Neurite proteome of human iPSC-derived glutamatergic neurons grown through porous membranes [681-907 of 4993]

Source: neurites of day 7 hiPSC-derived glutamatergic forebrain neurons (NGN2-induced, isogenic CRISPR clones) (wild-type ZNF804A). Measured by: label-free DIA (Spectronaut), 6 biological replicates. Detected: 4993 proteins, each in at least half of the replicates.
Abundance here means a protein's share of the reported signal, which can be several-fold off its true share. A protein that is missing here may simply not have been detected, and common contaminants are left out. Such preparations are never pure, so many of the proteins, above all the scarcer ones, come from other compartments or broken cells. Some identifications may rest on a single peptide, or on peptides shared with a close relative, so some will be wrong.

* SSB — 0.028%, usual location: nucleus
* EIF6 — 0.028%, usual location: cytoplasm and nucleus
* API5 — 0.028%, usual location: nucleus and cytoplasm
* IDI1 — 0.028%, usual location: peroxisome
* ATP6V1E1 — 0.028%, usual location: apical cell membrane and cytoplasmic vesicle
* C1QBP — 0.028%, usual location: mitochondrion and nucleus
* ASMTL — 0.028%
* VARS1 — 0.028%
* ATP2B1 — 0.028%, usual location: cell membrane and basolateral cell membrane
* OR1M1 — 0.028%, usual location: cell membrane
* FDFT1 — 0.028%, usual location: endoplasmic reticulum
* BSG — 0.027%, usual location: melanosome and cell membrane
* STK36 — 0.027%, usual location: cytoplasm and nucleus
* PGM2L1 — 0.027%, usual location: cytoplasm and cytosol
* GSPT1 — 0.027%
* PSMD6 — 0.027%
* CACNA2D1 — 0.027%, usual location: membrane and cell membrane
* POTEI — 0.027%
* SNRPD2 — 0.027%, usual location: cytoplasm and cytosol
* NOVA1 — 0.027%, usual location: nucleus
* PPA1 — 0.027%, usual location: cytoplasm
* DNM2 — 0.027%, usual location: cytoplasm and cytoskeleton
* FARSB — 0.027%, usual location: cytoplasm
* HSPA12A — 0.027%, usual location: cytoplasm and nucleus
* RBM4 — 0.027%, usual location: nucleus and nucleolus
* ITGB1 — 0.027%, usual location: cell membrane and cell projection
* DDX3X — 0.027%
* SSBP1 — 0.027%, usual location: mitochondrion
* TRIM71 — 0.027%, usual location: cytoplasm and p-body
* FMR1 — 0.027%
* LDB3 — 0.027%, usual location: cytoplasm and perinuclear region
* RBM12 — 0.027%, usual location: nucleus
* TARDBP — 0.027%, usual location: nucleus and cytoplasm
* SYNCRIP — 0.027%, usual location: cytoplasm and microsome
* BZW2 — 0.027%, usual location: cytoplasm
* PSMF1 — 0.027%, usual location: cytoplasm and endoplasmic reticulum
* EHD1 — 0.027%, usual location: recycling endosome membrane and early endosome membrane
* UQCRFS1 — 0.027%, usual location: mitochondrion
* DCTN4 — 0.027%, usual location: cytoplasm and cytoskeleton
* EIF4B — 0.027%
* PTPA — 0.027%, usual location: cytoplasm and nucleus
* MVD — 0.027%, usual location: cytoplasm
* EPRS1 — 0.027%, usual location: cytoplasm and cytosol
* CALU — 0.027%, usual location: endoplasmic reticulum and Golgi
* ELAVL3 — 0.027%
* DTD1 — 0.027%, usual location: nucleus and cytoplasm
* PPP1R7 — 0.026%, usual location: nucleus
* ETFB — 0.026%, usual location: mitochondrion
* NAPA — 0.026%, usual location: cell membrane
* GNPDA1 — 0.026%, usual location: cytoplasm
* COX5B — 0.026%, usual location: mitochondrion
* IARS1 — 0.026%, usual location: cytoplasm and cytosol
* TMX1 — 0.026%, usual location: endoplasmic reticulum and mitochondrion
* RPS8 — 0.026%, usual location: cytoplasm and membrane
* CLASP1 — 0.026%
* TRAP1 — 0.026%, usual location: mitochondrion
* HADHA — 0.026%, usual location: mitochondrion
* GPRIN3 — 0.026%
* DDX19B — 0.026%, usual location: cytoplasm and nucleus
* ATPAF2 — 0.026%, usual location: mitochondrion
* COX5A — 0.026%, usual location: mitochondrion
* AP1G1 — 0.026%, usual location: Golgi and cytoplasmic vesicle
* PABPC4 — 0.026%, usual location: cytoplasm
* NCDN — 0.026%, usual location: cytoplasm and cytosol
* MYO18A — 0.026%, usual location: Golgi and cytoplasm
* TPD52L2 — 0.026%
* LMNB2 — 0.026%, usual location: nucleus
* MICAL1 — 0.026%, usual location: cytoplasm and cytoskeleton
* HDAC2 — 0.026%, usual location: nucleus and cytoplasm
* AP1B1 — 0.026%, usual location: Golgi and cytoplasmic vesicle
* LARS1 — 0.026%, usual location: cytoplasm
* RBBP4 — 0.026%, usual location: nucleus and chromosome
* JUP — 0.026%, usual location: cell junction and adherens junction
* PACSIN2 — 0.026%, usual location: cytoplasm and cytoskeleton
* LARP1 — 0.026%, usual location: cytoplasm and cytoplasmic granule
* ARL8A — 0.025%, usual location: late endosome membrane and lysosome
* NLN — 0.025%, usual location: mitochondrion and cytoplasm
* RPL23 — 0.025%, usual location: cytoplasm
* MYO1B — 0.025%
* TMOD2 — 0.025%, usual location: cytoplasm and cytoskeleton
* DPP3 — 0.025%, usual location: cytoplasm and cytosol
* TIMM29 — 0.025%, usual location: mitochondrion
* PSMB5 — 0.025%, usual location: cytoplasm and nucleus
* TPT1 — 0.025%, usual location: cytoplasm
* PDXP — 0.025%, usual location: cytoplasm and cytosol
* EIF3J — 0.025%, usual location: cytoplasm
* TMED9 — 0.025%, usual location: endoplasmic reticulum and Golgi
* SH3GLB1 — 0.025%, usual location: cytoplasm and Golgi
* ETFA — 0.025%, usual location: mitochondrion
* LASP1 — 0.025%, usual location: cytoplasm and cell cortex
* NNT — 0.025%, usual location: mitochondrion
* ATP2A2 — 0.025%, usual location: endoplasmic reticulum and sarcoplasmic reticulum membrane
* ME2 — 0.025%, usual location: mitochondrion
* EIF3B — 0.025%, usual location: cytoplasm and stress granule
* PRKDC — 0.025%, usual location: nucleus and nucleolus
* CLIP2 — 0.025%, usual location: cytoplasm and cytoskeleton
* NME1 — 0.024%, usual location: cytoplasm and nucleus
* EIF5 — 0.024%, usual location: cytoplasm
* SNRPE — 0.024%, usual location: cytoplasm and cytosol
* CLIC4 — 0.024%, usual location: cytoplasm and cytoskeleton
* USP7 — 0.024%, usual location: nucleus and cytoplasm
* HSPH1 — 0.024%, usual location: cytoplasm
* COL1A2 — 0.024%, usual location: secreted and extracellular space
* POLA1 — 0.024%, usual location: nucleus and cytoplasm
* EIF4H — 0.024%, usual location: cytoplasm and perinuclear region
* ATP6V1H — 0.024%, usual location: cytoplasmic vesicle and clathrin-coated vesicle membrane
* SLC25A4 — 0.024%, usual location: mitochondrion and membrane
* TNKS1BP1 — 0.024%, usual location: nucleus and cytoplasm
* ZYX — 0.024%, usual location: cytoplasm and cytoskeleton
* LRRC40 — 0.024%
* DNAJA2 — 0.024%, usual location: membrane
* RPL31 — 0.024%, usual location: cytoplasm
* ATL1 — 0.024%, usual location: endoplasmic reticulum and Golgi
* GNAQ — 0.024%, usual location: cell membrane and Golgi
* EIF3F — 0.024%, usual location: cytoplasm
* TPPP — 0.024%, usual location: Golgi and cytoplasm
* PUF60 — 0.024%
* NSFL1C — 0.024%, usual location: nucleus and Golgi
* LSAMP — 0.024%, usual location: cell membrane
* HNRNPH3 — 0.024%, usual location: nucleus
* FARP1 — 0.024%, usual location: cell membrane and synapse
* UGGT1 — 0.024%, usual location: endoplasmic reticulum
* VPS26A — 0.024%, usual location: cytoplasm and endosome membrane
* APEH — 0.023%, usual location: cytoplasm
* SAE1 — 0.023%, usual location: nucleus
* CMPK1 — 0.023%, usual location: nucleus and cytoplasm
* GMPS — 0.023%, usual location: cytoplasm and cytosol
* INPP5F — 0.023%, usual location: membrane and clathrin-coated pit
* CHMP1B — 0.023%, usual location: cytoplasm and cytosol
* DHCR24 — 0.023%, usual location: endoplasmic reticulum and Golgi
* ATP1A1 — 0.023%, usual location: cell membrane and basolateral cell membrane
* CYFIP1 — 0.023%, usual location: cytoplasm and perinuclear region
* ROBO2 — 0.023%, usual location: membrane
* PPP1R18 — 0.023%, usual location: cytoplasm and cytoskeleton
* COPB1 — 0.023%, usual location: cytoplasm and Golgi
* ARPC5L — 0.023%, usual location: cytoplasm and cytoskeleton
* RPN2 — 0.023%, usual location: endoplasmic reticulum
* RPS15 — 0.023%, usual location: cytoplasm
* NACA — 0.023%, usual location: cytoplasm and nucleus
* SRSF9 — 0.023%, usual location: nucleus
* RPL35A — 0.023%, usual location: cytoplasm
* GNG2 — 0.023%, usual location: cell membrane
* CSDE1 — 0.023%, usual location: cytoplasm and stress granule
* HM13 — 0.023%, usual location: endoplasmic reticulum and membrane
* GNAI3 — 0.023%, usual location: cytoplasm and cell membrane
* RPL14 — 0.022%, usual location: cytoplasm
* ECH1 — 0.022%, usual location: mitochondrion and peroxisome
* SCCPDH — 0.022%
* GPS1 — 0.022%, usual location: cytoplasm and nucleus
* MYEF2 — 0.022%, usual location: nucleus
* IGF2BP2 — 0.022%, usual location: nucleus and cytoplasm
* VPS29 — 0.022%, usual location: cytoplasm and membrane
* PDPK1 — 0.022%, usual location: cytoplasm and nucleus
* SMURF1 — 0.022%, usual location: cytoplasm and cell membrane
* DHCR7 — 0.022%, usual location: endoplasmic reticulum
* SFXN1 — 0.022%, usual location: mitochondrion
* MTCH2 — 0.022%, usual location: mitochondrion
* ATP5F1D — 0.022%, usual location: mitochondrion
* EWSR1 — 0.022%, usual location: nucleus and cytoplasm
* PTPN1 — 0.022%, usual location: endoplasmic reticulum
* CKAP5 — 0.022%, usual location: cytoplasm and cytoskeleton
* SERBP1 — 0.022%, usual location: cytoplasm and nucleus
* KIF1A — 0.022%, usual location: cytoplasm and cytoskeleton
* IPO9 — 0.022%, usual location: cytoplasm and nucleus
* NANS — 0.022%
* TBCA — 0.022%, usual location: cytoplasm and cytoskeleton
* TIAL1 — 0.022%, usual location: nucleus and cytoplasm
* PGM3 — 0.022%
* RAB1A — 0.022%, usual location: Golgi and endoplasmic reticulum
* CHCHD3 — 0.022%, usual location: mitochondrion and cytoplasm
* AMPH — 0.022%, usual location: cytoplasmic vesicle and secretory vesicle
* DHRS7 — 0.022%, usual location: endoplasmic reticulum
* HDGF — 0.022%, usual location: nucleus and cytoplasm
* JPT2 — 0.022%, usual location: cytoplasm and nucleus
* CAPZB — 0.022%
* XPNPEP1 — 0.022%, usual location: cytoplasm and cytosol
* EIF3I — 0.022%, usual location: cytoplasm
* RPL23A — 0.022%, usual location: cytoplasm and nucleus
* CPNE1 — 0.022%, usual location: nucleus and cytoplasm
* VTA1 — 0.022%, usual location: cytoplasm and endosome membrane
* RCN2 — 0.022%, usual location: endoplasmic reticulum
* RPS19 — 0.021%, usual location: cytoplasm and nucleus
* CDC37 — 0.021%, usual location: cytoplasm
* IVD — 0.021%, usual location: mitochondrion
* CCAR2 — 0.021%, usual location: nucleus and cytoplasm
* VPS4B — 0.021%, usual location: late endosome membrane
* TLE1 — 0.021%, usual location: nucleus
* LSM3 — 0.021%, usual location: nucleus
* NEDD4L — 0.021%, usual location: cytoplasm and Golgi
* SH3PXD2B — 0.021%, usual location: cytoplasm and cell projection
* CKAP4 — 0.021%, usual location: endoplasmic reticulum and cell membrane
* FXR1 — 0.021%, usual location: cytoplasm and cytoplasmic ribonucleoprotein granule
* UFD1 — 0.021%, usual location: nucleus and cytoplasm
* CDK5 — 0.021%, usual location: cytoplasm and nucleus
* NACC1 — 0.021%, usual location: nucleus and cytoplasm
* HADHB — 0.021%, usual location: mitochondrion and endoplasmic reticulum
* EIF3A — 0.021%, usual location: cytoplasm
* RTRAF — 0.021%, usual location: nucleus and cytoplasm
* AKR1C1 — 0.021%, usual location: cytoplasm and cytosol
* PAK1 — 0.021%, usual location: cytoplasm and cell junction
* PSMA2 — 0.021%, usual location: cytoplasm and nucleus
* MYG1 — 0.021%, usual location: nucleus and nucleoplasm
* SEC24C — 0.021%, usual location: cytoplasmic vesicle and copii-coated vesicle membrane
* DCXR — 0.021%, usual location: membrane
* MACROH2A2 — 0.021%, usual location: nucleus and chromosome
* PPM1A — 0.021%, usual location: nucleus and cytoplasm
* SLC7A5 — 0.021%, usual location: apical cell membrane and cell membrane
* MAT2A — 0.021%
* DDX6 — 0.021%, usual location: cytoplasm and p-body
* SNAP25 — 0.021%, usual location: cytoplasm and perinuclear region
* HUWE1 — 0.021%, usual location: cytoplasm and nucleus
* PALD1 — 0.021%, usual location: cytoplasm and cytosol
* PMPCB — 0.021%, usual location: mitochondrion
* FKBP1A — 0.021%, usual location: cytoplasm and cytosol
* VGF — 0.021%, usual location: secreted and cytoplasmic vesicle
* PITPNB — 0.021%, usual location: Golgi and endoplasmic reticulum
* PPP1R17 — 0.021%
* WARS1 — 0.021%, usual location: cytoplasm
* LAMP2 — 0.021%, usual location: lysosome and endosome membrane
* SARM1 — 0.021%, usual location: cytoplasm and cell projection
* ACIN1 — 0.021%, usual location: nucleus and nucleoplasm
* CAP2 — 0.021%, usual location: cell membrane
* AP2A1 — 0.02%, usual location: cell membrane and membrane
* HMGB1 — 0.02%, usual location: nucleus and chromosome
* STAM — 0.02%, usual location: cytoplasm and early endosome membrane
* EIF3L — 0.02%, usual location: cytoplasm
* UQCRC2 — 0.02%, usual location: mitochondrion